# 40S ribosomal protein S8 (RPS8), Sus scrofa

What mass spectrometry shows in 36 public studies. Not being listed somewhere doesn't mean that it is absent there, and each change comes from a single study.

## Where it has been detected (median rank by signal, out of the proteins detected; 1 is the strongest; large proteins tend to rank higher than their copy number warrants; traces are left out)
pancreatic ductal organoids	rank 84 of 8300 (1 study)
pancreas	rank 100 of 6500 (2 studies, 52 to 150)
pituitary gland	rank 110 of 6400 (1 study)
ileum	rank 160 of 3300 (1 study)
cecum	rank 180 of 3500 (1 study)
articular cartilage	rank 77 of 520 (1 study)
jejunum (Sus scrofa domesticus with Porcine epidemic diarrhea virus)	rank 120 of 1300 (1 study)
duodenum	rank 210 of 3500 (1 study)
stomach pylorus	rank 220 of 3000 (1 study)
IPEC-J2 cells (Sus scrofa with Salmonella enterica)	rank 190 of 2100 (1 study)
distal colon	rank 270 of 3200 (1 study)
jejunum	rank 170 of 1300 (1 study)
stomach fundus	rank 240 of 2400 (1 study)
peripheral blood mononuclear cells	rank 260 of 2800 (1 study)
liver	rank 300 of 3700 (2 studies, 210 to 400)
small intestine submucosa	rank 200 of 1300 (1 study)
IPEC-J2 cells	rank 260 of 2000 (1 study)
airway leukocytes	rank 290 of 2400 (1 study)
jejunum	rank 350 of 3500 (1 study)
granulosa cells	rank 370 of 3700 (2 studies, 210 to 530)
breast	rank 330 of 2200 (1 study)
artery	rank 340 of 2100 (1 study)
proximal colon	rank 460 of 3500 (1 study)
skeletal muscle	rank 520 of 3000 (1 study)
lung	rank 520 of 2800 (2 studies, 250 to 800)
bladder urothelium	rank 230 of 490 (1 study)
lung	rank 750 of 4200 (2 studies, 470 to 1000)
anterior pituitary cells	rank 970 of 6400 (1 study)
vocal fold	rank 510 of 1600 (1 study)
caudate nucleus	rank 970 of 5100 (1 study)
heart	rank 720 of 2400 (1 study)
cerebral cortex	rank 1000 of 4600 (1 study)
heart left ventricle	rank 940 of 3500 (1 study)
heart	rank 620 of 1400 (1 study)
lung upper lobe	rank 930 of 2900 (1 study)
kidney	rank 1000 of 3300 (1 study)
endometrium	rank 1400 of 5100 (1 study)
lung lower lobe	rank 1200 of 3200 (1 study)
fermented sausage (Sus scrofa with Lactococcus lactis)	rank 950 of 1900 (1 study)
oocytes	rank 1200 of 1700 (1 study)

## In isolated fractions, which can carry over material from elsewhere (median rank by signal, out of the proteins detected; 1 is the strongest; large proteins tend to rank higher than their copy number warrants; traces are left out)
liver, microsomes	rank 94 of 1800 (1 study)
liver, microsomes	rank 100 of 1600 (1 study)
small intestine, decellularized extracellular matrix	rank 83 of 730 (1 study)
small intestine, extracellular matrix	rank 160 of 700 (1 study)
stomach, extracellular matrix	rank 160 of 560 (1 study)
artery, decellularized extracellular matrix	rank 360 of 2400 (1 study)
gastric parietal cells, tubulovesicles	rank 630 of 2400 (1 study)

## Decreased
240 days vs 60 days of age [backfat of Ningxiang barrow pigs]: 1.3x (n=3)